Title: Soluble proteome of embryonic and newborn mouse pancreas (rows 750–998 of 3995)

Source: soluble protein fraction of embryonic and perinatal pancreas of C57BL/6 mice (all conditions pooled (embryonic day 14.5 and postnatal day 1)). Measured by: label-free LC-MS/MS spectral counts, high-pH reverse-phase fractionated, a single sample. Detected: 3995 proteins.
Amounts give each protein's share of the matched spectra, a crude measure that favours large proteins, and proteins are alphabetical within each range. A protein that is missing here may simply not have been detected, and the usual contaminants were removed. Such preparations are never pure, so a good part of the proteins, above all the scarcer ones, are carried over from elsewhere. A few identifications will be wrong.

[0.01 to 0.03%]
Acetyl-CoA carboxylase 1 (Acaca): annotated in: cytoplasm and cytosol; Medium-chain specific acyl-CoA dehydrogenase, mitochondrial (Acadm): annotated in: mitochondrion; Short-chain specific acyl-CoA dehydrogenase, mitochondrial (Acads): annotated in: mitochondrion; Apoptotic chromatin condensation inducer in the nucleus (Acin1): annotated in: nucleus and nucleoplasm; Actin-related protein 3 (Actr3): annotated in: cytoplasm and cytoskeleton; Alpha-adducin (Add1): annotated in: cytoplasm and cytoskeleton; Gamma-adducin (Add3): annotated in: cytoplasm and cytoskeleton; Adenosine kinase (Adk): annotated in: nucleus and cytoplasm; ADP-dependent glucokinase (Adpgk): annotated in: secreted; Adenylosuccinate lyase (Adsl); Protein ELYS (Ahctf1): annotated in: chromosome and centromere; A-kinase anchor protein 9 (Akap9); Succinate-semialdehyde dehydrogenase, mitochondrial (Aldh5a1): annotated in: mitochondrion; Methylmalonate-semialdehyde/malonate-semialdehyde dehydrogenase [acylating], mitochondrial (Aldh6a1): annotated in: mitochondrion; 4-trimethylaminobutyraldehyde dehydrogenase (Aldh9a1): annotated in: cytoplasm and cytosol.
Anaphase-promoting complex subunit 1 (Anapc1); Ankyrin-3 (Ank3): annotated in: cytoplasm and cytoskeleton; Annexin A11 (Anxa11): annotated in: cytoplasm and melanosome; Annexin A7 (Anxa7); Amine oxidase [copper-containing] 3 (Aoc3): annotated in: cell membrane; AP-1 complex subunit beta-1 (Ap1b1): annotated in: cytoplasmic vesicle and clathrin-coated vesicle membrane; AP-3 complex subunit beta-1 (Ap3b1): annotated in: cytoplasmic vesicle and clathrin-coated vesicle membrane; Acylamino-acid-releasing enzyme (Apeh): annotated in: cytoplasm; Apoptosis inhibitor 5 (Api5): annotated in: nucleus and cytoplasm; Apolipoprotein A-IV (Apoa4): annotated in: secreted; Actin-related protein 2/3 complex subunit 2 (Arpc2): annotated in: cytoplasm and cytoskeleton; ATPase family AAA domain-containing protein 3A (Atad3a): annotated in: mitochondrion; Endoplasmic reticulum transmembrane helix translocase (Atp13a1): annotated in: endoplasmic reticulum; BAG family molecular chaperone regulator 1 (Bag1): annotated in: nucleus and cytoplasm; Barrier-to-autointegration factor (Banf1): annotated in: nucleus and chromosome.
B-cell receptor-associated protein 31 (Bcap31): annotated in: endoplasmic reticulum; Dual E2 ubiquitin-conjugating enzyme/E3 ubiquitin-protein ligase BIRC6 (Birc6): annotated in: Golgi and endosome; Basigin (Bsg); Transcription factor BTF3 (Btf3): annotated in: cytoplasm and nucleus; eIF5-mimic protein 1 (Bzw2): annotated in: cytoplasm; Calcyclin-binding protein (Cacybp): annotated in: nucleus and cytoplasm; Cullin-associated NEDD8-dissociated protein 2 (Cand2): annotated in: nucleus; F-actin-capping protein subunit alpha-2 (Capza2); Carbonyl reductase [NADPH] 1 (Cbr1): annotated in: cytoplasm; Chromobox protein homolog 1 (Cbx1): annotated in: nucleus; PAT complex subunit CCDC47 (Ccdc47): annotated in: endoplasmic reticulum and rough endoplasmic reticulum membrane; CD2-associated protein (Cd2ap): annotated in: cytoplasm and cytoskeleton; Cell division cycle protein 16 homolog (Cdc16); Cytoskeleton-associated protein 5 (Ckap5): annotated in: cytoplasm and cytoskeleton; Creatine kinase B-type (Ckb): annotated in: cytoplasm and cytosol.
ATP-dependent Clp protease proteolytic subunit, mitochondrial (Clpp): annotated in: mitochondrion; ATP-dependent Clp protease ATP-binding subunit clpX-like, mitochondrial (Clpx); Clustered mitochondria protein homolog (Cluh): annotated in: cytoplasm and cytoplasmic granule; Collagen alpha-1(I) chain (Col1a1): annotated in: secreted and extracellular space; Collagen alpha-1(IV) chain (Col4a1): annotated in: secreted and extracellular space; Collagen alpha-2(IV) chain (Col4a2): annotated in: secreted and extracellular space; COP9 signalosome complex subunit 4 (Cops4): annotated in: cytoplasm and nucleus; Cytochrome c oxidase subunit 4 isoform 1, mitochondrial (Cox4i1): annotated in: mitochondrion; Cytochrome c oxidase subunit 5A, mitochondrial (Cox5a): annotated in: mitochondrion; Copine-3 (Cpne3): annotated in: nucleus and cytoplasm; Cullin-3 (Cul3): annotated in: nucleus and Golgi; Cullin-4B (Cul4b): annotated in: cytoplasm and nucleus; Cytochrome c1, heme protein, mitochondrial (Cyc1): annotated in: mitochondrion; Cytochrome P450 20A1 (Cyp20a1): annotated in: membrane; Dolichyl-diphosphooligosaccharide--protein glycosyltransferase subunit DAD1 (Dad1): annotated in: endoplasmic reticulum.
Putative hydrolase DDAH2 (Ddah2): annotated in: cytoplasm and mitochondrion; ATP-dependent RNA helicase DDX19A (Ddx19a): annotated in: cytoplasm and nucleus; Probable ATP-dependent RNA helicase DDX6 (Ddx6): annotated in: cytoplasm and p-body; 2,4-dienoyl-CoA reductase [(3E)-enoyl-CoA-producing], mitochondrial (Decr1): annotated in: mitochondrion; Putative ATP-dependent RNA helicase DHX30 (Dhx30); H/ACA ribonucleoprotein complex subunit DKC1 (Dkc1): annotated in: nucleus and nucleolus; Aspartyl aminopeptidase (Dnpep): annotated in: cytoplasm; Dedicator of cytokinesis protein 1 (Dock1): annotated in: cytoplasm and membrane; Destrin (Dstn); Cytoplasmic dynein 1 light intermediate chain 1 (Dync1li1): annotated in: cytoplasm and chromosome; EH domain-containing protein 1 (Ehd1): annotated in: recycling endosome membrane and early endosome membrane; Eukaryotic translation initiation factor 3 subunit D (Eif3d): annotated in: cytoplasm; Eukaryotic translation initiation factor 3 subunit G (Eif3g): annotated in: cytoplasm and nucleus; Eukaryotic initiation factor 4A-II (Eif4a2); Eukaryotic translation initiation factor 4 gamma 2 (Eif4g2).
Eukaryotic translation initiation factor 5A-1 (Eif5a): annotated in: cytoplasm and nucleus; Eukaryotic translation initiation factor 5B (Eif5b): annotated in: cytoplasm; Elongin-C (Eloc): annotated in: nucleus; ER membrane protein complex subunit 1 (Emc1): annotated in: endoplasmic reticulum; Endoplasmic reticulum-Golgi intermediate compartment protein 1 (Ergic1): annotated in: endoplasmic reticulum and Golgi; Endoplasmic reticulum resident protein 29 (Erp29): annotated in: endoplasmic reticulum and melanosome; S-formylglutathione hydrolase (Esd): annotated in: cytoplasm and cytoplasmic vesicle; Extended synaptotagmin-1 (Esyt1): annotated in: endoplasmic reticulum and cell membrane; Eukaryotic peptide chain release factor subunit 1 (Etf1): annotated in: cytoplasm; Electron transfer flavoprotein subunit beta (Etfb): annotated in: mitochondrion; Electron transfer flavoprotein-ubiquinone oxidoreductase, mitochondrial (Etfdh): annotated in: mitochondrion; Fatty acid-binding protein 5 (Fabp5): annotated in: cytoplasm and nucleus; Phenylalanine--tRNA ligase beta subunit (Farsb): annotated in: cytoplasm; rRNA 2'-O-methyltransferase fibrillarin (Fbl): annotated in: nucleus and nucleolus; Protein Fcgbp (Fcgbp).
Fibrinogen alpha chain (Fga): annotated in: secreted; Fibrinogen gamma chain (Fgg): annotated in: secreted; Peptidyl-prolyl cis-trans isomerase FKBP9 (Fkbp9): annotated in: endoplasmic reticulum; Ferritin heavy chain (Fth1): annotated in: cytoplasm and cytoplasmic vesicle; Ras GTPase-activating protein-binding protein 2 (G3bp2): annotated in: cytoplasm and stress granule; Rab GDP dissociation inhibitor alpha (Gdi1): annotated in: cytoplasm and Golgi; Protein Gm20431 (Gm20431); Golgin subfamily A member 2 (Golga2); Golgi integral membrane protein 4 (Golim4); Glypican-1 (Gpc1): annotated in: cell membrane and endosome; Glypican-3 (Gpc3): annotated in: cell membrane; General transcription factor 3C polypeptide 1 (Gtf3c1): annotated in: nucleus; Histone H2A.V (H2az2): annotated in: nucleus and chromosome; Histidine--tRNA ligase, cytoplasmic (Hars1): annotated in: cytoplasm; Histone deacetylase 1 (Hdac1): annotated in: nucleus.
HEAT repeat containing 1 (Heatr1); Huntingtin-interacting protein 1-related protein (Hip1r): annotated in: cytoplasm and perinuclear region; Hexokinase-2 (Hk2): annotated in: mitochondrion and cytoplasm; Signal peptide peptidase (Hm13): annotated in: endoplasmic reticulum and membrane; Heme oxygenase 2 (Hmox2): annotated in: microsome membrane and endoplasmic reticulum; Heterogeneous nuclear ribonucleoprotein A0 (Hnrnpa0): annotated in: nucleus; Heterogeneous nuclear ribonucleoprotein U-like protein 2 (Hnrnpul2): annotated in: nucleus; Insulin-degrading enzyme (Ide); Isocitrate dehydrogenase [NADP] cytoplasmic (Idh1): annotated in: cytoplasm and cytosol; Insulin-like growth factor 2 mRNA-binding protein 3 (Igf2bp3): annotated in: nucleus and cytoplasm; Importin-7 (Ipo7): annotated in: cytoplasm and nucleus; Ras GTPase-activating-like protein IQGAP2 (Iqgap2); Integrin alpha-V (Itgav): annotated in: cell membrane and cell junction; Isovaleryl-CoA dehydrogenase, mitochondrial (Ivd): annotated in: mitochondrion; Junction plakoglobin (Jup): annotated in: cell junction and adherens junction.
KH domain-containing, RNA-binding, signal transduction-associated protein 1 (Khdrbs1): annotated in: nucleus and cytoplasm; Importin subunit alpha-1 (Kpna2): annotated in: cytoplasm and nucleus; Laminin subunit alpha-4 (Lama4): annotated in: secreted and extracellular space; DNA ligase (Lig1); Vesicular integral-membrane protein VIP36 (Lman2): annotated in: Golgi; Alpha-2-macroglobulin receptor-associated protein (Lrpap1): annotated in: rough endoplasmic reticulum lumen and endoplasmic reticulum; Leucine-rich repeat-containing protein 59 (Lrrc59): annotated in: microsome membrane and endoplasmic reticulum; Luc7-like protein 3 (Luc7l3): annotated in: nucleus; Protein mago nashi homolog (Magoh): annotated in: nucleus and cytoplasm; Armet protein (Manf); Microtubule-associated protein RP/EB family member 1 (Mapre1): annotated in: cytoplasm and cytoskeleton; MARCKS-related protein (Marcksl1): annotated in: cytoplasm and cytoskeleton; Lactadherin (Mfge8): annotated in: membrane and secreted; Putative helicase MOV-10 (Mov10): annotated in: cytoplasm and p-body; DNA mismatch repair protein Msh2 (Msh2): annotated in: nucleus and chromosome.
DNA mismatch repair protein Msh6 (Msh6): annotated in: nucleus and chromosome; RNA-binding protein Musashi homolog 2 (Msi2): annotated in: cytoplasm; Unconventional myosin-Ic (Myo1c): annotated in: cytoplasm and nucleus; Unconventional myosin-VI (Myo6); Myoferlin (Myof); N-acetylneuraminate-9-phosphate synthase (Nans): annotated in: cytoplasm; RNA cytidine acetyltransferase (Nat10): annotated in: nucleus and nucleolus; Condensin complex subunit 2 (Ncaph): annotated in: nucleus and cytoplasm; Nck-associated protein 1 (Nckap1): annotated in: cell membrane and cell projection; Nicastrin (Ncstn): annotated in: membrane and cytoplasmic vesicle membrane; NADH dehydrogenase [ubiquinone] 1 alpha subcomplex subunit 13 (Ndufa13): annotated in: mitochondrion and nucleus; NADH dehydrogenase [ubiquinone] iron-sulfur protein 3, mitochondrial (Ndufs3): annotated in: mitochondrion; Protein Niban 1 (Niban1): annotated in: cytoplasm and membrane; Puromycin-sensitive aminopeptidase (Npepps): annotated in: cytoplasm and cytosol; Vesicle-fusing ATPase (Nsf): annotated in: cytoplasm.
RNA cytosine C(5)-methyltransferase NSUN2 (Nsun2): annotated in: nucleus and nucleolus; 5'-nucleotidase domain containing 2 (Nt5dc2); Nuclear pore complex protein Nup160 (Nup160): annotated in: nucleus and nuclear pore complex; Nuclear pore complex protein Nup214 (Nup214): annotated in: nucleus and nuclear pore complex; Nuclear RNA export factor 1 (Nxf1): annotated in: nucleus and nucleoplasm; Obg-like ATPase 1 (Ola1): annotated in: cytoplasm and nucleus; Ubiquitin thioesterase OTUB1 (Otub1): annotated in: cytoplasm; Parkinson disease protein 7 homolog (Park7): annotated in: cell membrane and cytoplasm; Protein polybromo-1 (Pbrm1): annotated in: nucleus; Propionyl-CoA carboxylase beta chain, mitochondrial (Pccb): annotated in: mitochondrion; Sister chromatid cohesion protein PDS5 homolog B (Pds5b); Pyridoxal-dependent decarboxylase domain-containing protein 1 (Pdxdc1); Membrane-associated progesterone receptor component 1 (Pgrmc1): annotated in: microsome membrane and endoplasmic reticulum; GPI-anchor transamidase component PIGS (Pigs): annotated in: endoplasmic reticulum; Pleiotropic regulator 1 (Plrg1).
Purine nucleoside phosphorylase (Pnp); DNA-directed RNA polymerase II subunit RPB2 (Polr2b): annotated in: nucleus; NADPH--cytochrome P450 reductase (Por): annotated in: endoplasmic reticulum; Peptidyl-prolyl cis-trans isomerase D (Ppid): annotated in: cytoplasm and nucleus; Protein phosphatase 1G (Ppm1g): annotated in: nucleus and membrane; Serine/threonine-protein phosphatase 4 regulatory subunit 2 (Ppp4r2): annotated in: cytoplasm and cytoskeleton; Pre-mRNA-processing factor 19 (Prpf19): annotated in: nucleus and nucleoplasm; Phosphoserine aminotransferase (Psat1); 26S proteasome regulatory subunit 10B (Psmc6): annotated in: cytoplasm and nucleus; 26S proteasome non-ATPase regulatory subunit 5 (Psmd5); Dihydropteridine reductase (Qdpr); Ras-related protein Rab-14 (Rab14): annotated in: recycling endosome and early endosome membrane; Ras-related protein Rab-1A (Rab1a): annotated in: Golgi and endoplasmic reticulum; Ras-related protein Rab-6A (Rab6a): annotated in: Golgi and cytoplasmic vesicle; UV excision repair protein RAD23 homolog B (Rad23b): annotated in: nucleus and cytoplasm.
Ras-related protein Ral-B (Ralb): annotated in: cell membrane and midbody; RNA-binding protein Raly (Raly): annotated in: nucleus; Ran GTPase-activating protein 1 (Rangap1): annotated in: cytoplasm and nucleus; Ras-related protein Rap-1b (Rap1b): annotated in: cell membrane and cytoplasm; Protein RCC2 (Rcc2): annotated in: nucleus and nucleolus; Reticulocalbin-3 (Rcn3): annotated in: endoplasmic reticulum; Ribonuclease inhibitor (Rnh1): annotated in: cytoplasm and nucleus; Large ribosomal subunit protein eL21 (Rpl21): annotated in: cytoplasm and cytosol; Large ribosomal subunit protein uL15 (Rpl27a): annotated in: cytoplasm; Large ribosomal subunit protein eL36 (Rpl36): annotated in: cytoplasm and cytosol; Uncharacterized protein (Rps19-ps1); Small ribosomal subunit protein uS10 (Rps20): annotated in: cytoplasm; Small ribosomal subunit protein uS12 (Rps23): annotated in: cytoplasm and cytosol; Small ribosomal subunit protein eS26 (Rps26): annotated in: cytoplasm and cytosol; Protein Rsf1 (Rsf1).
Sorting and assembly machinery component 50 homolog (Samm50): annotated in: mitochondrion and cytoplasm; SAP domain-containing ribonucleoprotein (Sarnp): annotated in: nucleus; Vesicle-trafficking protein SEC22b (Sec22b): annotated in: endoplasmic reticulum and Golgi; Protein transport protein Sec23B (Sec23b): annotated in: cytoplasmic vesicle and copii-coated vesicle membrane; Protein Sec24c (Sec24c); Methanethiol oxidase (Selenbp1): annotated in: nucleus and cytoplasm; Septin-7 (Sept7); Septin-2 (Septin2): annotated in: cytoplasm and cytoskeleton; Alpha-1-antitrypsin 1-2 (Serpina1b): annotated in: secreted; Splicing factor 3A subunit 3 (Sf3a3): annotated in: nucleus; Sideroflexin-1 (Sfxn1): annotated in: mitochondrion; Endophilin-A2 (Sh3gl1): annotated in: cytoplasm and early endosome membrane; Mitochondrial 2-oxoglutarate/malate carrier protein (Slc25a11): annotated in: mitochondrion; U1 small nuclear ribonucleoprotein 70 kDa (Snrnp70): annotated in: nucleus and nucleoplasm; U2 small nuclear ribonucleoprotein A' (Snrpa1): annotated in: nucleus.
Small nuclear ribonucleoprotein F (Snrpf): annotated in: cytoplasm and cytosol; SNW domain-containing protein 1 (Snw1): annotated in: nucleus; Sorting nexin 1 (Snx1); Protein SON (Son); Signal peptidase complex subunit 2 (Spcs2): annotated in: endoplasmic reticulum; Signal recognition particle subunit SRP54 (Srp54): annotated in: nucleus and cytoplasm; Signal recognition particle subunit SRP68 (Srp68): annotated in: cytoplasm and nucleus; Serrate RNA effector molecule homolog (Srrt): annotated in: nucleus and nucleoplasm; Signal sequence receptor, delta (Ssr4); Cohesin subunit SA-1 (Stag1); Dolichyl-diphosphooligosaccharide--protein glycosyltransferase subunit STT3A (Stt3a): annotated in: endoplasmic reticulum; Activated RNA polymerase II transcriptional coactivator p15 (Sub1): annotated in: nucleus; Succinate--CoA ligase [ADP/GDP-forming] subunit alpha, mitochondrial (Suclg1): annotated in: mitochondrion; Surfeit locus protein 4 (Surf4): annotated in: endoplasmic reticulum and Golgi; Supervillin (Svil).
Symplekin (Sympk): annotated in: cytoplasm and cytoskeleton; Mitochondrial import inner membrane translocase subunit TIM44 (Timm44): annotated in: mitochondrion; Tropomodulin-3 (Tmod3): annotated in: cytoplasm and cytoskeleton; Transportin-1 (Tnpo1): annotated in: cytoplasm and nucleus; Mitochondrial import receptor subunit TOM70 (Tomm70): annotated in: mitochondrion; DNA topoisomerase 1 (Top1): annotated in: nucleus and nucleolus; E3 ubiquitin/ISG15 ligase TRIM25 (Trim25): annotated in: cytoplasm and stress granule; Protein Trip11 (Trip11); E3 ubiquitin-protein ligase TRIP12 (Trip12): annotated in: nucleus and nucleoplasm; Tubulin alpha-1C chain (Tuba1c): annotated in: cytoplasm and cytoskeleton; Thioredoxin domain-containing protein 5 (Txndc5); Thioredoxin reductase 1, cytoplasmic (Txnrd1): annotated in: cytoplasm; U2 snRNP-associated SURP motif-containing protein (U2surp): annotated in: nucleus; Ubiquilin-1 (Ubqln1): annotated in: nucleus and cytoplasm; Nucleolar transcription factor 1 (Ubtf).
UTP--glucose-1-phosphate uridylyltransferase (Ugp2): annotated in: cytoplasm; E3 ubiquitin-protein ligase UHRF1 (Uhrf1): annotated in: nucleus; Ubiquitin carboxyl-terminal hydrolase (Usp9x); Vesicle-associated membrane protein-associated protein A (Vapa): annotated in: endoplasmic reticulum and cell membrane; Vesicle-associated membrane protein-associated protein B (Vapb): annotated in: endoplasmic reticulum; von Willebrand factor A domain-containing protein 8 (Vwa8): annotated in: mitochondrion; Protein Wiz (Wiz); X-ray repair cross-complementing protein 5 (Xrcc5): annotated in: nucleus and nucleolus; Protein Zfml (Zfml).